OstStt3, Oligosaccharyl transferase 3 in Drosophila melanogaster [Q9XZ53]

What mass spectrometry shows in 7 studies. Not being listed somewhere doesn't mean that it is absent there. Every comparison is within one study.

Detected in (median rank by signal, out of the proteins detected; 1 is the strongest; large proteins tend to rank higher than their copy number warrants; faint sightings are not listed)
• male accessory gland  no. 350 of 1500 (1 study)
• S2R+ cells  no. 760 of 4200 (1 study)
• midgut  no. 840 of 2400 (1 study)
• head  no. 3200 of 5300 (1 study)

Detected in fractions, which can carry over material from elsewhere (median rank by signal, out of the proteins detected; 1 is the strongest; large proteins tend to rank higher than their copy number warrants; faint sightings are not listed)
• S2 cells, lipid droplets  no. 330 of 4100 (1 study)
• L2-4 cells, final pellet  no. 920 of 3300 (1 study)
• L2-4 cells, membranes  no. 1100 of 3900 (1 study)
• embryo, nucleus  no. 1000 of 3600 (1 study)